## Oryctolagus cuniculus RPL21, Large ribosomal subunit protein eL21

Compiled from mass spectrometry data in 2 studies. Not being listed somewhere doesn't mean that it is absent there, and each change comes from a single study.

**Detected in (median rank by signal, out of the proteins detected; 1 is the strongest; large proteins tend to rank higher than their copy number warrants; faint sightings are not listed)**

* liver (Oryctolagus cuniculus with Rabbit haemorrhagic disease virus)  no. 85 of 1200 (1 study)
* liver  no. 140 of 1100 (1 study)
* heart left ventricle  no. 590 of 4300 (1 study)